# Sus scrofa ARF4, ADP ribosylation factor 4 [A0A5G2R3T3]

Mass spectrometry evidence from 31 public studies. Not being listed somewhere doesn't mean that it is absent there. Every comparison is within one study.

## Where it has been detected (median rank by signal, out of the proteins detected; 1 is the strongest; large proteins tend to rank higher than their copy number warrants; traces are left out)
distal colon: no. 110 of 3200 (1 study)
ileum: no. 120 of 3300 (1 study)
stomach pylorus: no. 120 of 3000 (1 study)
duodenum: no. 130 of 3500 (1 study)
cecum: no. 150 of 3500 (1 study)
jejunum: no. 100 of 1300 (1 study)
stomach fundus: no. 140 of 2400 (1 study)
jejunum (Sus scrofa domesticus with Porcine epidemic diarrhea virus): no. 120 of 1300 (1 study)
pancreas: no. 260 of 6500 (2 studies, 160 to 370)
proximal colon: no. 210 of 3500 (1 study)
liver: no. 330 of 5600 (1 study)
pancreatic ductal organoids: no. 440 of 8300 (1 study)
jejunum: no. 300 of 3500 (1 study)
lung: no. 360 of 4200 (2 studies, 200 to 510)
pituitary gland: no. 470 of 6400 (1 study)
airway leukocytes: no. 340 of 2400 (1 study)
vocal fold: no. 320 of 1600 (1 study)
lung: no. 560 of 4600 (1 study)
lung lower lobe: no. 510 of 3200 (1 study)
articular cartilage: no. 210 of 520 (1 study)
blood plasma: no. 330 of 1000 (1 study)
lung upper lobe: no. 550 of 2900 (1 study)
granulosa cells: no. 650 of 3700 (2 studies, 390 to 900)
longissimus dorsi muscle: no. 800 of 5100 (1 study)
kidney: no. 680 of 3300 (1 study)
artery: no. 600 of 2100 (1 study)
peripheral blood mononuclear cells: no. 710 of 2800 (1 study)
endometrium: no. 1100 of 5100 (1 study)
breast: no. 780 of 2200 (1 study)
heart left ventricle: no. 920 of 2400 (2 studies, 890 to 950)
skeletal muscle: no. 1000 of 3000 (1 study)
anterior pituitary cells: no. 1600 of 6400 (1 study)
sperm: no. 1100 of 1800 (1 study)
caudate nucleus: no. 2300 of 5100 (1 study)
cerebral cortex: no. 2300 of 4600 (1 study)

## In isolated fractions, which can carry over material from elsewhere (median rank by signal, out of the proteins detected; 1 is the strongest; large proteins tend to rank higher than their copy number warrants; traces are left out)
liver, microsomes: no. 140 of 1600 (1 study)
kidney, cytosol: no. 310 of 1600 (1 study)
artery, decellularized extracellular matrix: no. 400 of 2400 (1 study)
liver, microsomes: no. 500 of 1800 (1 study)
seminal plasma, extracellular vesicles: no. 500 of 1700 (1 study)
gastric parietal cells, tubulovesicles: no. 600 of 2400 (1 study)
gastric parietal cells, stimulation-associated vesicles: no. 700 of 2400 (1 study)

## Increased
Duchenne muscular dystrophy model (DMD exon 52 deletion) vs wild type [skeletal muscle (tibialis cranialis) of 3.5-month-old pigs]: 2.3× (n=3)

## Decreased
6 months vs 0 months old, large-body Lijiang pigs [longissimus dorsi muscle of large-body Lijiang pigs]: 2.4× (n=3)
6 months vs 0 months old, small-body Lijiang pigs [longissimus dorsi muscle of small-body Lijiang pigs]: 2.6× (n=3)